**Homo sapiens SYCP1 Synaptonemal complex protein 1 [Q15431]**

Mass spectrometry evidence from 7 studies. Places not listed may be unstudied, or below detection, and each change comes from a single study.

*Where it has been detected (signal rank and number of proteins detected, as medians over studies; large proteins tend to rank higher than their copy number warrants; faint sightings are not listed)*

testis | no. 520 of 5700 (1 study)
muscle-tendon tissue | no. 1200 of 3000 (1 study)
heart left ventricle | no. 1400 of 2500 (1 study)
meninges | no. 1500 of 2400 (1 study)

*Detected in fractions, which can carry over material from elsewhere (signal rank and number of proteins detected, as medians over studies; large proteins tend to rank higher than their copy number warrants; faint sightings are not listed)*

THP-1 cells, culture medium | no. 320 of 2000 (1 study)

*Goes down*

ATP6V1E1 knockdown vs non-targeting control, in lysosomes isolated by Lyso-IP from human K562 CRISPRi cells (total lysosomal extract): 1.4× (n=3)
TNF plus cycloheximide (24 h) vs before treatment, in culture supernatant of human THP-1 cells: 3× (n=4)

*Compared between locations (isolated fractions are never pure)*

ductal organoids vs exocrine tissue, in Homo sapiens: quantified only in Exocrine tissue (n=2)